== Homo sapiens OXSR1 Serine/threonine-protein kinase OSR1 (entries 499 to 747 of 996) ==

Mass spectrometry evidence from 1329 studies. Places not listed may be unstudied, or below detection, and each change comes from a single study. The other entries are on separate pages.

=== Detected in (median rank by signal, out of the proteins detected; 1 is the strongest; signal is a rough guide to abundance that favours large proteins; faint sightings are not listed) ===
  RCC4 cells [rank 1800 of 6300 (1 study)]
  skeletal muscle fibers [rank 1100 of 2400 (5 studies, 790 to 1500)]
  pancreatic neuroendocrine neoplasm [rank 1900 of 7000 (1 study)]
  HPB-ALL cells [rank 1300 of 3200 (1 study)]
  coronary artery endothelial cells [rank 1600 of 4700 (3 studies, 1200 to 1600)]
  oral squamous cell carcinoma [rank 1500 of 4600 (1 study)]
  patient-derived glioblastoma cells [rank 1400 of 4100 (1 study)]
  nasal mucosa [rank 1400 of 4000 (1 study)]
  SNU-387 cells [rank 1800 of 6300 (2 studies, 1600 to 2000)]
  foreskin fibroblasts [rank 1200 of 3000 (3 studies, 820 to 1600)]
  urothelial cells (Homo sapiens with BK polyomavirus) [rank 2000 of 7500 (1 study)]
  skin organoid epidermis [rank 1900 of 7100 (1 study)]
  A431/CCKBR cells [rank 1400 of 3500 (1 study)]
  Huh1 cells [rank 1700 of 5900 (2 studies, 1700 to 1800)]
  UM-UC-3 cells [rank 1500 of 4100 (2 studies, 1200 to 1700)]
  AsPC-1 cells [rank 1700 of 5300 (2 studies, 1600 to 1700)]
  neuroblastoma cells [rank 910 of 1600 (1 study)]
  hTERT-BJ-5ta fibroblasts [rank 1100 of 2300 (1 study)]
  colon organoids [rank 1300 of 3300 (3 studies, 1300 to 1600)]
  AC16 cells [rank 1800 of 6500 (2 studies, 1700 to 2000)]
  TIG-3 cells [rank 1900 of 6700 (1 study)]
  embryonic stem cells [rank 2000 of 7200 (5 studies, 1700 to 2000)]
  liver sinusoidal endothelial cells [rank 1900 of 6800 (1 study)]
  D283 Med cells [rank 2200 of 9600 (1 study)]
  SW480 and SW620 cells [rank 1400 of 3700 (1 study)]
  UT-7 cells [rank 1800 of 5900 (1 study)]
  circulating osteoprogenitor cells [rank 1200 of 2900 (1 study)]
  HEK293 cells [rank 1900 of 6400 (41 studies, middle half 1400 to 2300)]
  Huh7 cells [rank 2000 of 7200 (11 studies, middle half 1300 to 2300)]
  pericytes [rank 1900 of 6500 (1 study)]
  CD4+CCR6+ T cells [rank 1600 of 5000 (1 study)]
  SK-N-BE(2) cells [rank 1900 of 6600 (2 studies, 1100 to 2700)]
  SK-N-SH cells (Homo sapiens with Severe acute respiratory syndrome coronavirus 2) [rank 1600 of 4600 (1 study)]
  tumor [rank 1800 of 6200 (1 study)]
  lung [rank 1500 of 4000 (8 studies, middle half 1400 to 1600)]
  MCF-7 cells [rank 1600 of 4700 (29 studies, middle half 1300 to 1900)]
  A549 cells (Homo sapiens with Influenza A virus) [rank 2000 of 7100 (4 studies, 1400 to 3400)]
  SW620 cells [rank 1900 of 6700 (4 studies, 1400 to 2000)]
  pericytes (Homo sapiens with Human immunodeficiency virus 1 with Severe acute respiratory syndrome coronavirus 2) [rank 1900 of 6500 (1 study)]
  drain fluid [rank 910 of 1500 (1 study)]
  LS174T cells [rank 1600 of 4700 (2 studies, 1400 to 1800)]
  myotubes [rank 1200 of 2500 (3 studies, 890 to 1600)]
  HGEK-16 gingival keratinocytes (Homo sapiens with Aggregatibacter aphrophilus) [rank 1400 of 3300 (1 study)]
  breast tumor [rank 1500 of 3700 (6 studies, 1000 to 2300)]
  temporal cortex [rank 1700 of 4800 (2 studies, 1600 to 1700)]
  Purkinje cells [rank 1400 of 3400 (1 study)]
  OCI-AML3 cells [rank 1600 of 4300 (3 studies, 1200 to 2100)]
  colon mucosa [rank 1500 of 3700 (4 studies, 820 to 1800)]
  MUTZ-3 cells [rank 1600 of 4200 (1 study)]
  hESC-derived organoids [rank 2100 of 7200 (1 study)]
  THP-1 cells [rank 1800 of 5500 (14 studies, middle half 1500 to 1900)]
  UMRC-2 cells [rank 1200 of 2400 (1 study)]
  neuroepithelial stem cells [rank 1400 of 3200 (1 study)]
  hCMEC/D3 cells [rank 1800 of 5500 (2 studies, 1700 to 1900)]
  SCC61 cells [rank 1400 of 3300 (1 study)]
  NCI-H292 cells [rank 1100 of 2000 (1 study)]
  ovary [rank 1500 of 3600 (2 studies, 1400 to 1600)]
  Panc 10.05 cells [rank 1800 of 5500 (1 study)]
  craniopharyngioma [rank 1500 of 3600 (1 study)]
  sonicate fluid [rank 1100 of 1900 (2 studies, 580 to 1500)]
  HepaRG cells [rank 1200 of 2300 (2 studies, 760 to 1600)]
  T-REx-293 cells [rank 2100 of 7100 (2 studies, 2000 to 2100)]
  pericytes (Homo sapiens with Severe acute respiratory syndrome coronavirus 2) [rank 2000 of 6500 (1 study)]
  HMEC-1 cells [rank 1400 of 3300 (1 study)]
  OVSAHO cells [rank 1700 of 5000 (1 study)]
  heart [rank 1600 of 4200 (3 studies, 680 to 2600)]
  HCT116 cells [rank 1800 of 5400 (32 studies, middle half 1500 to 2200)]
  NCI-H929 cells [rank 2300 of 8500 (1 study)]
  differentiated SH-SY5Y cells [rank 910 of 1300 (1 study)]
  conventional CD4+ T cells [rank 1400 of 3000 (1 study)]
  SCaBER cells [rank 1800 of 5400 (1 study)]
  HUVEC-CS cells [rank 1900 of 5900 (1 study)]
  colorectal cancer organoids [rank 2000 of 6200 (3 studies, 1700 to 2200)]
  Caco-2 cells [rank 1700 of 4900 (6 studies, 1200 to 2600)]
  U251 cells [rank 1800 of 5400 (3 studies, 1100 to 3300)]
  visceral adipose tissue [rank 1200 of 2400 (2 studies, 1200 to 1300)]
  SQ20B cells [rank 1400 of 3200 (1 study)]
  Ishikawa cells [rank 1800 of 5400 (2 studies, 1600 to 2100)]
  RC-K8 cells [rank 2200 of 7800 (1 study)]
  surgical drain fluid [rank 1000 of 1700 (1 study)]
  HT-29 cells [rank 2200 of 7500 (5 studies, 1300 to 2600)]
  kidney tubular epithelial cells [rank 2400 of 9200 (1 study)]
  BxPC-3 cells [rank 1500 of 3400 (2 studies, 1400 to 1500)]
  glioblastoma tumor [rank 1400 of 3100 (1 study)]
  cartilage chondrocytes [rank 1400 of 3100 (1 study)]
  HBEC3-KT cells [rank 1700 of 4600 (1 study)]
  duodenum [rank 980 of 1500 (1 study)]
  HFFF-TERT fibroblasts (Homo sapiens with Human betaherpesvirus 5) [rank 2100 of 7000 (2 studies, 2000 to 2300)]
  medulla oblongata [rank 1400 of 2900 (1 study)]
  HepG2 cells [rank 2000 of 5800 (21 studies, middle half 1300 to 2200)]
  umbilical cord blood [rank 1200 of 2200 (1 study)]
  DU145 cells [rank 2000 of 6200 (2 studies, 1600 to 2400)]
  THP-1 cells (Homo sapiens with Semliki Forest virus) [rank 1800 of 4900 (1 study)]
  MKN cells [rank 1200 of 2200 (1 study)]
  LN-229 cells [rank 1400 of 2900 (1 study)]
  KMS-34 cells [rank 1800 of 4700 (1 study)]
  urinary bladder [rank 1700 of 4600 (1 study)]
  colon cancer cells [rank 2000 of 6100 (1 study)]
  olfactory mucosa [rank 1500 of 3300 (1 study)]
  H1688 cells [rank 1200 of 2200 (1 study)]
  pancreatic tumor epithelium [rank 1500 of 3200 (1 study)]
  MKN45 cells [rank 1300 of 2400 (1 study)]
  esophageal epithelium [rank 1300 of 2500 (1 study)]
  GP2d cells [rank 2100 of 6200 (1 study)]
  liver spheroids [rank 2000 of 5900 (1 study)]
  kidney [rank 1500 of 3100 (8 studies, middle half 1300 to 1800)]
  H292 cells [rank 1100 of 1700 (1 study)]
  macrophages [rank 1600 of 3600 (2 studies, 1300 to 1900)]
  H4 neuroglioma cells [rank 1600 of 3500 (1 study)]
  Huh7 cells (Homo sapiens with SARS coronavirus) [rank 2100 of 6500 (1 study)]
  RD cells (Homo sapiens with Enterovirus A71) [rank 1300 of 2600 (1 study)]
  astrocytes (Homo sapiens with Severe acute respiratory syndrome coronavirus 2) [rank 2000 of 5600 (1 study)]
  NCI-H2030 cells [rank 2000 of 5600 (2 studies, 1900 to 2100)]
  293T cells (Homo sapiens with Severe acute respiratory syndrome coronavirus 2) [rank 2300 of 7600 (1 study)]
  temporal lobe [rank 1600 of 3800 (1 study)]
  LGG275 astrocytoma cells [rank 1900 of 5300 (1 study)]
  HGEK-16 gingival keratinocytes [rank 1500 of 3100 (1 study)]
  SK-OV-3 cells [rank 1700 of 3900 (2 studies, 1500 to 1900)]
  pancreatic tumor stroma [rank 1200 of 1900 (1 study)]
  RKO cells [rank 2100 of 5900 (7 studies, 1500 to 2800)]
  left ventricle myocardium [rank 1400 of 2700 (1 study)]
  SUIT-2.028 cells [rank 1100 of 1700 (1 study)]
  epithelial cells [rank 1400 of 2900 (1 study)]
  NCI-H1650 cells [rank 1600 of 3300 (1 study)]
  embryoid bodies [rank 2300 of 7200 (1 study)]
  MEL202 R625G-DEG cells [rank 2400 of 7900 (1 study)]
  adipose-derived stem cells [rank 1500 of 3100 (1 study)]
  HPAC cells [rank 1700 of 4100 (2 studies, 1200 to 2300)]
  HFE cells [rank 1100 of 1700 (1 study)]
  parietal cortex [rank 1700 of 3700 (1 study)]
  prefrontal cortex [rank 2500 of 8500 (1 study)]
  right ventricle myocardium [rank 1400 of 2600 (1 study)]
  renal proximal tubular epithelial cells (Homo sapiens with BK polyomavirus) [rank 2400 of 7500 (1 study)]
  MDA-MB-436 cells [rank 1100 of 1600 (1 study)]
  motor cortex [rank 1500 of 3000 (1 study)]
  endothelial cells [rank 1800 of 4300 (1 study)]
  lung microvascular endothelial cells [rank 1900 of 4600 (1 study)]
  glomerulus [rank 1400 of 2500 (2 studies, 650 to 2100)]
  VL-17A cells [rank 2200 of 6100 (1 study)]
  THP-1 macrophages [rank 1900 of 4800 (9 studies, middle half 1400 to 2100)]
  A431 cells [rank 2200 of 6200 (4 studies, 1400 to 2900)]
  HaCaT cells (Homo sapiens with Human alphaherpesvirus 1) [rank 2100 of 5800 (1 study)]
  liver [rank 1900 of 4700 (20 studies, middle half 1500 to 2300)]
  TT cells [rank 2500 of 8100 (1 study)]
  ileum [rank 1700 of 3500 (1 study)]
  Flp-In 293 cells [rank 2500 of 7700 (1 study)]
  SCC-25 cells [rank 1600 of 3300 (1 study)]
  DKFZ-BT66 cells [rank 2100 of 5700 (1 study)]
  DKFZ-BT40 cells [rank 2100 of 5600 (1 study)]
  renal proximal tubular epithelial cells [rank 2500 of 7500 (1 study)]
  HEK293 Flp-In cells [rank 2600 of 8400 (1 study)]
  SK-N-SH cells (Homo sapiens with Japanese encephalitis virus) [rank 1600 of 3200 (1 study)]
  Caco-2 cells (Homo sapiens with Severe acute respiratory syndrome coronavirus 2) [rank 2000 of 5100 (4 studies, 1100 to 2500)]
  right atrial appendage [rank 1800 of 3900 (1 study)]
  KYSE-270 cells [rank 2600 of 8300 (1 study)]
  WPMY-1 cells [rank 1600 of 3100 (1 study)]
  OCI cells [rank 1500 of 2900 (1 study)]
  RPTEC/TERT1 cells [rank 1600 of 3300 (2 studies, 1300 to 2000)]
  OMM2.5 cells [rank 1700 of 3400 (1 study)]
  neural stem cell spheroids [rank 1500 of 2600 (1 study)]
  kidney cortex [rank 1900 of 4600 (2 studies, 1600 to 2300)]
  HepAD38 cells [rank 1900 of 4400 (1 study)]
  fibroblasts (Homo sapiens with Murine respirovirus) [rank 2400 of 7300 (1 study)]
  JSQ-3 cells [rank 1600 of 3300 (1 study)]
  KM12C cells [rank 2400 of 6800 (1 study)]
  C-28/I2 cells [rank 1800 of 3800 (1 study)]
  peripheral blood leukocytes [rank 1800 of 4100 (1 study)]
  fibroblasts [rank 2400 of 6800 (5 studies, 1100 to 3400)]
  myocardium [rank 1500 of 2800 (1 study)]
  esophagus [rank 1700 of 3400 (5 studies, 1100 to 2300)]
  MIA PaCa-2 cells [rank 2200 of 5600 (10 studies, middle half 1600 to 2400)]
  HGEK-16 gingival keratinocytes (Homo sapiens with Aggregatibacter aphrophilus with Aggregatibacter actinomycetemcomitans) [rank 1700 of 3300 (1 study)]
  amniotic fluid cells [rank 1400 of 2200 (2 studies, 1200 to 1600)]
  A549 cells (Homo sapiens with Severe acute respiratory syndrome coronavirus 2) [rank 1800 of 4100 (4 studies, 1600 to 2800)]
  uterine fluid [rank 1400 of 2400 (1 study)]
  PANC-1 and stellate cell co-culture [rank 1400 of 2200 (1 study)]
  A-498 cells [rank 2500 of 7400 (1 study)]
  A549 cells (Homo sapiens with Influenza B virus) [rank 2100 of 5300 (1 study)]
  brainstem [rank 1800 of 4000 (1 study)]
  giant cell tumor of bone cells [rank 2500 of 7000 (1 study)]
  Huh7 cells (Homo sapiens with Severe acute respiratory syndrome coronavirus 2) [rank 2200 of 5900 (2 studies, 2100 to 2400)]
  Huh-7 Lunet cells [rank 1500 of 2700 (1 study)]
  paraganglioma [rank 1700 of 3500 (1 study)]
  BJ fibroblasts [rank 1500 of 2500 (1 study)]
  A549 cells (Homo sapiens with Human adenovirus C serotype 5) [rank 2200 of 5600 (1 study)]
  hepatocyte spheroids [rank 1700 of 3200 (3 studies, 1500 to 1900)]
  low-grade serous ovarian cancer cells [rank 1700 of 3400 (1 study)]
  KM12SM cells [rank 2400 of 6700 (1 study)]
  H9 embryonic stem cells [rank 2000 of 4600 (1 study)]
  tumor-associated macrophages [rank 2000 of 4700 (2 studies, 1800 to 2300)]
  stratum corneum [rank 1800 of 3500 (1 study)]
  acute myeloid leukemia cells [rank 2000 of 4300 (1 study)]
  choroid plexus organoids [rank 2400 of 6300 (1 study)]
  olfactory bulb [rank 1700 of 3000 (2 studies, 1500 to 1800)]
  293T cells [rank 2200 of 5400 (2 studies, 2100 to 2400)]
  aortic valve [rank 1900 of 3800 (1 study)]
  metastatic tumor [rank 1400 of 2100 (1 study)]
  urine [rank 1400 of 2300 (2 studies, 1400 to 1500)]
  astrocytes (Homo sapiens with Human immunodeficiency virus 1 with Severe acute respiratory syndrome coronavirus 2) [rank 2300 of 5600 (1 study)]
  RERF-LC-KJ cells [rank 1700 of 3300 (1 study)]
  proximal tubular epithelial cells [rank 2400 of 6400 (1 study)]
  Patu-T cells [rank 1600 of 2800 (1 study)]
  SK-N-SH cells (Homo sapiens with West Nile virus) [rank 1700 of 3200 (1 study)]
  PNT1A cells [rank 2200 of 5300 (1 study)]
  H226 cells [rank 1700 of 3100 (1 study)]
  SK-MEL-239 cells [rank 2100 of 4700 (1 study)]
  PEO1 cells [rank 2400 of 6300 (1 study)]
  HFE145 cells [rank 1500 of 2400 (1 study)]
  NUGC-4 cells [rank 1500 of 2300 (1 study)]
  H4 cells [rank 2200 of 5100 (1 study)]
  tumor interstitial fluid [rank 1400 of 2200 (1 study)]
  HCCLM3 cells [rank 2300 of 5800 (1 study)]
  osteosarcoma cells [rank 2600 of 7100 (1 study)]
  skeletal muscle myotubes [rank 1800 of 3400 (2 studies, 1800 to 1900)]
  SK-HEP-1 cells [rank 1900 of 3600 (1 study)]
  cerebellum [rank 1900 of 3800 (3 studies, 1700 to 2100)]
  BT-20 cells [rank 2400 of 6000 (2 studies, 1200 to 3700)]
  perirhinal cortex [rank 2200 of 4900 (1 study)]
  cortical neurons [rank 1500 of 2200 (1 study)]
  adrenal medulla [rank 1600 of 2400 (1 study)]
  BE(2)-C cells [rank 2700 of 7400 (1 study)]
  A549-ACE2 cells [rank 2400 of 5700 (3 studies, 1600 to 3100)]
  NIH:OVCAR-3 cells [rank 2200 of 4900 (1 study)]
  stem cell-derived cardiomyocyte aggregates [rank 2000 of 4000 (1 study)]
  occipital cortex [rank 2000 of 3800 (1 study)]
  IGROV1 cells [rank 2300 of 5200 (1 study)]
  SK-N-SH cells [rank 1800 of 3300 (1 study)]
  mammary xenograft tumor (Homo sapiens with Mus musculus) [rank 2900 of 8100 (1 study)]
  ChiPS4 cells [rank 2000 of 3900 (1 study)]
  BT12 cells [rank 1600 of 2400 (1 study)]
  ascending colon [rank 1500 of 2300 (1 study)]
  OMM2.3 cells [rank 1900 of 3300 (1 study)]
  K029A cells [rank 2700 of 6600 (1 study)]
  osteoblasts [rank 2800 of 7100 (1 study)]
  transplanted colon organoids [rank 2300 of 4700 (1 study)]
  A549-ACE2 cells (Homo sapiens with Severe acute respiratory syndrome-related coronavirus) [rank 2500 of 5700 (1 study)]
  SKOV3-IP1 cells [rank 2600 of 6300 (1 study)]
  ACHN cells [rank 1900 of 3400 (1 study)]
  hepatocytes [rank 2100 of 4100 (7 studies, 1500 to 2700)]
  breast cell lines [rank 1600 of 2300 (1 study)]
  JHOC-5 cells [rank 2800 of 6900 (2 studies, 2500 to 3000)]
  ACH-3P cells [rank 1700 of 2600 (1 study)]
  CHLA-266 cells [rank 1800 of 2700 (1 study)]
  A549-ACE2 cells (Homo sapiens with Severe acute respiratory syndrome coronavirus 2) [rank 2500 of 5700 (3 studies, 1700 to 2800)]
  fibroblastic foci [rank 1800 of 2700 (1 study)]
  bronchoalveolar lavage fluid [rank 1900 of 3200 (2 studies, 1200 to 2600)]
  pleura [rank 2600 of 5500 (1 study)]
  alveolar type 2 epithelial cells [rank 1800 of 2600 (1 study)]
  ERα-CALUX cells [rank 2400 of 4700 (1 study)]